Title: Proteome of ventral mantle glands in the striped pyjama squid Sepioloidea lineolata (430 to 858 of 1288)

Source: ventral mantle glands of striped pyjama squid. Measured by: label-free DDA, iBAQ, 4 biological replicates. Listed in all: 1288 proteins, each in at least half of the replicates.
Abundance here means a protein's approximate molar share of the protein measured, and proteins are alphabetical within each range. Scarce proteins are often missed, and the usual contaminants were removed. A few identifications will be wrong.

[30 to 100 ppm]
Id	Description
m.10145	Aspartate aminotransferase, cytoplasmic
m.10266	
m.10317	Fructose-1,6-bisphosphatase isozyme 2
m.10439	CD109 antigen
m.12130	Translocon-associated protein subunit delta
m.12334	Heterogeneous nuclear ribonucleoproteins A2/B1
m.12668	Ganglioside GM2 activator
m.12681	60S ribosomal protein L14
m.1276	
m.12965	
m.13119	Glycine--tRNA ligase
m.13286	D-dopachrome decarboxylase
m.13706	Hydroxyacylglutathione hydrolase, mitochondrial
m.13913	Glycerol-3-phosphate dehydrogenase
m.14000	Guanine nucleotide-binding protein G(o) subunit alpha
m.14391	40S ribosomal protein S19
m.14469	Actin-related protein 2
m.14601	F-actin-capping protein subunit beta
m.14680	40S ribosomal protein S23
m.14929	1-phosphatidylinositol 4,5-bisphosphate phosphodiesterase delta-4
m.1504	Arachidonate 5-lipoxygenase
m.15184	Small nuclear ribonucleoprotein Sm D1
m.15942	ATP synthase subunit O, mitochondrial
m.16067	26S proteasome non-ATPase regulatory subunit 7
m.16980	60S ribosomal protein L23
m.17293	Matrix metalloproteinase-19
m.17588	60S ribosomal protein L7a
m.17691	Gigasin-6 {ECO:0000303
m.17884	60S ribosomal protein L21
m.17885	
m.18127	Laminin subunit alpha-1
m.18635	Annexin A7
m.18918	Proteasome subunit beta type-1-B
m.18991	Prolyl endopeptidase {ECO:0000250
m.19054	Transitional endoplasmic reticulum ATPase
m.19079	Actin-related protein 2/3 complex subunit 1A
m.19145	40S ribosomal protein S3
m.19186	Chloride intracellular channel protein 5
m.19216	
m.19372	Digestive cysteine proteinase 2
m.19432	40S ribosomal protein S2
m.19436	Inositol monophosphatase 1
m.19506	Sorting nexin-2
m.19655	Septin-7
m.19794	Cytochrome c oxidase subunit 5A, mitochondrial
m.20087	Dipeptidyl peptidase 3
m.20134	
m.20318	
m.20452	Proteasome subunit beta type-5
m.20516	Fucose mutarotase
m.20639	Disks large 1 tumor suppressor protein
m.20783	Neurocalcin homolog
m.21022	
m.21104	Elongation factor 1-delta
m.21239	Alanine aminotransferase 2
m.2170	
m.2171	Neurexin-1
m.21861	60S ribosomal protein L32
m.22027	Phosphoglucomutase-1
m.22081	4-hydroxybutyrate coenzyme A transferase
m.22163	Sideroflexin-1
m.22391	Vesicle-associated membrane protein 711 {ECO:0000303
m.22452	ATP synthase subunit g, mitochondrial
m.22475	WSC domain-containing protein 2
m.22603	Adenylyl cyclase-associated protein 1
m.22634	Putative DMBT1-like protein
m.23212	Vinculin
m.23342	Nucleolin
m.23852	Heterogeneous nuclear ribonucleoproteins A2/B1
m.24111	Fibroblast growth factor receptor 4
m.24226	Myeloma-overexpressed gene 2 protein homolog
m.24324	40S ribosomal protein S16
m.24369	Chloride intracellular channel protein 5
m.24471	Glyoxylate reductase/hydroxypyruvate reductase
m.24626	Purine nucleoside phosphorylase
m.24733	Aminoacyl tRNA synthase complex-interacting multifunctional protein 1
m.24748	
m.25454	Hydroxyacyl-coenzyme A dehydrogenase, mitochondrial
m.25456	60S ribosomal protein L34
m.2558	
m.25932	Sodium/calcium exchanger 1
m.26017	Interleukin enhancer-binding factor 2 homolog
m.26049	D-beta-hydroxybutyrate dehydrogenase, mitochondrial
m.26166	60S ribosomal protein L4-B
m.26747	40S ribosomal protein S6
m.26843	Ras-related protein Ral-A
m.26921	O-acetyl-ADP-ribose deacetylase MACROD2
m.2700	Fatty acid-binding protein, heart
m.27121	Serine/threonine-protein phosphatase 2A 65 kDa regulatory subunit A alpha isoform
m.27161	NADP-dependent malic enzyme, mitochondrial
m.27224	Neutral and basic amino acid transport protein rBAT
m.27299	Calumenin
m.27360	60S ribosomal protein L10
m.27366	Dihydropteridine reductase
m.27377	Dematin
m.27763	Extended synaptotagmin-2
m.27854	Universal stress protein A-like protein
m.27954	Abl interactor 2
m.28249	Probable methylmalonate-semialdehyde dehydrogenase
m.28568	60S ribosomal protein L17
m.28595	Proteasome subunit alpha type-1
m.28658	Copine-3 {ECO:0000305}
m.28714	Endoplasmin
m.29433	Neural cell adhesion molecule 1
m.29488	Golgi-associated plant pathogenesis-related protein 1
m.29791	cAMP-dependent protein kinase regulatory subunit
m.29880	UPF0160 protein MYG1, mitochondrial
m.29884	ATP synthase subunit gamma, mitochondrial
m.29891	
m.30054	Tricorn protease-interacting factor F3
m.30084	Heterogeneous nuclear ribonucleoprotein H2
m.30550	Protein NipSnap homolog 2
m.30630	Stress-induced-phosphoprotein 1
m.30771	Protein E(sev)2B
m.30905	Fructose-bisphosphate aldolase
m.31468	Calcium-binding protein 39
m.31538	Nucleosome assembly protein 1-like 4
m.31744	Tubulin beta-4B chain
m.3206	
m.32253	Titin
m.32332	EH domain-containing protein 1 {ECO:0000305}
m.32600	Protein lin-7 homolog C
m.32849	60S ribosomal protein L24
m.33133	3-ketoacyl-CoA thiolase, mitochondrial
m.33384	Tubulin polymerization-promoting protein family member 3
m.33410	Ribonuclease UK114
m.33860	T-complex protein 1 subunit epsilon
m.34448	40S ribosomal protein S17
m.35426	Mitogen-activated protein kinase 14
m.35450	Nucleoredoxin-like protein 2
m.35802	Elongation factor 2
m.35933	NHP2-like protein 1
m.36164	Synaptophysin
m.36707	Tumor protein D52
m.36742	Mannose-6-phosphate isomerase
m.36846	Pyrroline-5-carboxylate reductase 3
m.37820	Ferritin-1, chloroplastic
m.37873	Nucleolysin TIAR
m.38029	Glutamine--fructose-6-phosphate aminotransferase
m.38047	V-type proton ATPase subunit B
m.38086	Coronin-1C
m.38124	Eukaryotic translation initiation factor 5B
m.38140	E3 ubiquitin-protein ligase mib1
m.38729	Collagen alpha-1(IV) chain
m.38883	
m.38982	Titin homolog {ECO:0000303
m.39125	Serine/threonine-protein phosphatase 2B catalytic subunit 2
m.3915	Tyrosine--tRNA ligase, cytoplasmic
m.39448	Peroxisome assembly factor 2
m.39468	40S ribosomal protein S10
m.3950	Alpha-soluble NSF attachment protein
m.39590	60S ribosomal protein L23a
m.39596	Eukaryotic initiation factor 4A-II
m.40179	60S ribosomal protein L3
m.40668	Aminoacylase-1B
m.40821	Electron transfer flavoprotein subunit alpha, mitochondrial
m.40886	Endophilin-B1
m.41425	C-Myc-binding protein
m.41582	Heat shock protein HSP 90-alpha
m.41671	Prosaposin
m.41983	Ras-related protein Rab6 {ECO:0000312
m.42430	Pterin-4-alpha-carbinolamine dehydratase 2
m.43073	Polyadenylate-binding protein 1
m.43914	LIM zinc-binding domain-containing Nebulette
m.44136	Angiopoietin-related protein 4
m.44409	Nucleolin
m.4463	Mitochondrial carrier homolog 2
m.44655	
m.44745	Calnexin
m.44901	KH domain-containing, RNA-binding, signal transduction-associated protein 3
m.44910	
m.45011	Protein singed
m.45087	Alpha-crystallin A chain
m.45198	Cdc42 homolog
m.45412	PDZ and LIM domain protein Zasp
m.45435	Actin-related protein 3
m.45490	Microtubule-associated protein futsch
m.45675	10 kDa heat shock protein, mitochondrial
m.45743	C3 and PZP-like alpha-2-macroglobulin domain-containing protein 8
m.45910	Tubulin alpha-1C chain
m.46092	Neural cell adhesion molecule 2
m.46247	40S ribosomal protein S4
m.46360	GTP-binding protein SAR1b
m.46519	Galectin-9
m.4654	Elongation factor 1-gamma
m.46611	Heterogeneous nuclear ribonucleoproteins A2/B1
m.46873	
m.47229	Talin-1
m.47277	Clathrin heavy chain 1
m.47349	Myosin heavy chain, striated muscle
m.47422	Glutaredoxin-3
m.47525	V-type proton ATPase catalytic subunit A
m.48372	Saccharopine dehydrogenase-like oxidoreductase
m.48596	Arylacetamide deacetylase
m.48916	
m.49075	Interferon-induced GTP-binding protein MxA
m.49087	Chitotriosidase-1
m.49461	6-phosphogluconolactonase
m.49775	Alpha-centractin
m.49899	Titin
m.50197	
m.50201	
m.50227	
m.50228	
m.50229	
m.50263	Cathepsin B
m.50320	LIM domain-containing protein 2
m.50390	Neurotrypsin
m.50495	
m.50505	
m.50862	UDP-glucuronosyltransferase 2B31
m.50960	Protocadherin Fat 4
m.51489	Phosphatidylinositol 5-phosphate 4-kinase type-2 beta
m.5267	
m.52812	Acetylcholinesterase
m.52902	Collagen alpha-4(VI) chain
m.53214	Actin, cytoplasmic 1
m.53504	60S ribosomal protein L26
m.54059	Poly(U)-specific endoribonuclease-C
m.54400	Superoxide dismutase
m.54646	Proteasome subunit beta type-4
m.55743	Pyruvate carboxylase 1
m.5721	Ras-related protein Rab-8A
m.5772	Proteasome subunit beta type-3
m.5830	Proteasome subunit beta type-6
m.5929	Apolipoprotein B-100
m.60333	
m.60520	
m.61250	Platelet-activating factor acetylhydrolase IB subunit beta
m.61275	Anoctamin-5
m.6436	60S ribosomal protein L18
m.7445	60S ribosomal protein L10a-2
m.7685	40S ribosomal protein S7
m.7697	Moesin
m.8175	Ras suppressor protein 1
TRINITY_DN21005_c0_g1_i1_frame_5_orf_2	
TRINITY_DN52129_c0_g1_i1_frame_6_orf_1	

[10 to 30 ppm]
Id	Protein
m.10054	Eukaryotic translation initiation factor 4E
m.10063	26S protease regulatory subunit 10B
m.10442	Branched-chain-amino-acid aminotransferase, cytosolic
m.10819	Probable pyruvate dehydrogenase E1 component subunit alpha, mitochondrial
m.11284	Voltage-dependent calcium channel subunit alpha-2/delta-2
m.11669	Dipeptidase 1
m.12278	Anoctamin-6
m.12360	T-complex protein 1 subunit alpha
m.12398	
m.12618	40S ribosomal protein S26
m.12758	Glycogen debranching enzyme
m.13221	40S ribosomal protein S3a {ECO:0000255
m.13290	Proteasome subunit alpha type-2
m.13373	Peptidyl-prolyl cis-trans isomerase FKBP2
m.14261	40S ribosomal protein S24
m.1457	Spermidine synthase
m.14606	60S ribosomal protein L35
m.15327	Elongation factor 1-delta
m.15790	Small nuclear ribonucleoprotein-associated protein B'
m.16040	Ras-related protein Rab-11B
m.16204	Translocon-associated protein subunit beta
m.16210	Glutathione reductase, mitochondrial
m.16702	ATP-dependent RNA helicase DDX19A
m.16813	ADP-ribosylation factor 4
m.17061	Pseudouridine-5'-phosphatase {ECO:0000312
m.17162	Probable maleylacetoacetate isomerase 2
m.17373	S-methyl-5'-thioadenosine phosphorylase {ECO:0000255
m.174	Pyruvate carboxylase 1
m.17610	Syntaxin-12
m.17748	60S ribosomal protein L7
m.17752	GDP-mannose 4,6 dehydratase
m.18193	Electron transfer flavoprotein subunit beta {ECO:0000305}
m.18271	Mitogen-activated protein kinase 1
m.18293	60S ribosomal protein L27
m.18310	Programmed cell death 6-interacting protein
m.18387	60S ribosomal protein L11
m.18785	Ras-related protein Rab-3
m.19096	Nucleoside diphosphate kinase
m.19243	Saxiphilin
m.19692	Universal stress protein YxiE
m.20147	Counting factor associated protein D
m.20226	Integrin alpha-6
m.20870	Glucosamine-6-phosphate isomerase 2
m.20936	40S ribosomal protein S27
m.20954	Selenium-binding protein 1
m.21015	Calcium-binding mitochondrial carrier protein Aralar1
m.21157	
m.21217	Mitochondrial 2-oxoglutarate/malate carrier protein
m.219	Transcription elongation factor B polypeptide 2
m.21900	Asparagine--tRNA ligase, cytoplasmic
m.21945	3-hydroxyisobutyrate dehydrogenase, mitochondrial
m.22032	Vesicle-trafficking protein SEC22b
m.22165	Acetyl-coenzyme A synthetase, cytoplasmic
m.22449	Uroporphyrinogen-III synthase
m.22764	Sorbitol dehydrogenase
m.22770	60S ribosomal protein L27a
m.22930	Ubiquitin-protein ligase E3B
m.23130	Calcium-regulated heat stable protein 1
m.23332	Spliceosome RNA helicase Ddx39b
m.23390	Heterogeneous nuclear ribonucleoprotein L
m.24139	ER membrane protein complex subunit 1
m.24424	60S ribosomal protein L30
m.24529	Guanine nucleotide-binding protein subunit beta-2-like 1
m.24897	Cytochrome b-c1 complex subunit 7
m.25120	V-type proton ATPase subunit E
m.25599	Glyoxalase domain-containing protein 4
m.25608	
m.25860	Proteasome subunit alpha type-6
m.26641	
m.27310	Epididymal secretory glutathione peroxidase
m.28186	Ras-related protein Rab-14
m.28315	Transcriptional activator protein Pur-beta
m.28756	Cathepsin L
m.28789	Lissencephaly-1 homolog {ECO:0000255
m.28851	Beta-lactamase domain-containing protein 2
m.29240	Failed axon connections homolog
m.29428	Glutamate receptor 2
m.29514	GDP-L-fucose synthase
m.29545	Endophilin-A2
m.29987	Protein DEK
m.30048	Aminopeptidase Ey {ECO:0000303
m.30306	Nascent polypeptide-associated complex subunit alpha
m.31518	Plasma membrane calcium-transporting ATPase 2
m.31750	Tubulin beta chain
m.32262	Peptidylglycine alpha-hydroxylating monooxygenase
m.33020	60 kDa heat shock protein, mitochondrial
m.33401	40S ribosomal protein S13
m.33471	Cystathionine gamma-lyase
m.33514	Thymidine phosphorylase
m.33529	Opioid growth factor receptor-like protein 1
m.33547	Uncharacterized WD repeat-containing protein all2124
m.33798	Heat shock 70 kDa protein 4
m.34134	Reticulon-4
m.34145	Basigin
m.34267	Titin
m.34283	Titin
m.34487	AP-1 complex subunit beta-1
m.34683	Splicing factor, proline- and glutamine-rich
m.34920	V-type proton ATPase subunit d
m.35041	Regucalcin
m.35088	Ribose-phosphate pyrophosphokinase 3, chloroplastic
m.35534	Actin-related protein 2/3 complex subunit 2
m.35569	Major egg antigen
m.35608	Calmodulin
m.36390	Succinate dehydrogenase
m.36534	Deoxyribonuclease gamma
m.36609	Glutamine--tRNA ligase
m.36651	Syntaxin-binding protein 1
m.36678	Octopine dehydrogenase {ECO:0000312
m.36696	
m.37199	
m.37461	Aldehyde dehydrogenase, mitochondrial
m.37625	Heme oxygenase 1
m.37810	Alpha-2-macroglobulin
m.37811	Alpha-2-macroglobulin
m.38240	Synaptopodin 2-like protein
m.38504	Dystroglycan
m.38518	14 kDa phosphohistidine phosphatase
m.38695	Puromycin-sensitive aminopeptidase
m.38864	Heterogeneous nuclear ribonucleoprotein K
m.38970	von Willebrand factor A domain-containing protein 7
m.39159	T-complex protein 1 subunit zeta
m.39453	Peroxisome assembly factor 2
m.39604	Inter-alpha-trypsin inhibitor heavy chain H3
m.39929	Acyl-CoA-binding protein
m.40001	Putative ferric-chelate reductase 1 homolog
m.40348	Cytochrome c
m.40567	Propionyl-CoA carboxylase alpha chain, mitochondrial
m.40605	
m.41150	Isochorismatase domain-containing protein 2
m.41329	Titin
m.41815	Tensin-1
m.41853	MAM and LDL-receptor class A domain-containing protein 1
m.42063	Protein FAM49B
m.42428	Proteasome subunit alpha type-7
m.42440	V-type proton ATPase subunit C 1-A
m.42567	Tropomyosin-1
m.42709	Septin-11
m.42807	Trifunctional enzyme subunit beta, mitochondrial
m.43061	N-acetyl-D-glucosamine kinase
m.43663	Titin
m.43800	Beta-mannosidase
m.43904	LIM and SH3 domain protein Lasp
m.44102	Splicing factor 3A subunit 1
m.44407	
m.44590	Bleomycin hydrolase
m.44920	Glycerol-3-phosphate dehydrogenase, mitochondrial
m.44994	Death-associated protein kinase 1
m.45102	High mobility group-T protein
m.45263	60S ribosomal protein L18a
m.45422	Hydroxylysine kinase
m.45699	Single-strand selective monofunctional uracil DNA glycosylase
m.45781	Serine/arginine-rich splicing factor 2
m.46063	von Willebrand factor A domain-containing protein 5A
m.46427	MAP kinase-activated protein kinase 2
m.46635	
m.4666	Titin
m.46682	Diisopropyl-fluorophosphatase
m.46723	Paramyosin
m.47131	40S ribosomal protein S25
m.47280	Clathrin heavy chain 1
m.47287	Hsc70-interacting protein
m.47337	Myosin heavy chain, striated muscle
m.48997	
m.49274	40S ribosomal protein S9
m.49728	Serine--tRNA ligase, cytoplasmic
m.49816	
m.50199	
m.50463	Serine/threonine-protein phosphatase PP1-gamma catalytic subunit {ECO:0000250
m.50747	
m.52117	Small nuclear ribonucleoprotein Sm D2
m.5242	Calcium uniporter protein, mitochondrial
m.54693	CD109 antigen
m.5470	Fumarylacetoacetate hydrolase domain-containing protein 2
m.55682	Pyruvate carboxylase, mitochondrial
m.57495	Phosphoglucomutase-2
m.58007	Adenine phosphoribosyltransferase
m.58081	Integrin alpha-7
m.59931	
m.60218	Transmembrane protein 14C
m.61027	Calmodulin
m.61057	Putative tyrosinase-like protein tyr-3
m.61227	Heme-binding protein 2
m.61859	UPF0687 protein C20orf27 homolog
m.6344	GMP reductase 2 {ECO:0000255
m.7243	Opioid growth factor receptor-like protein 1
m.7311	Globin
m.7473	Putative ATP synthase subunit f, mitochondrial
m.7820	
m.9457	Peroxiredoxin-4
m.9548	Neuroglian
m.9549	Neuroglian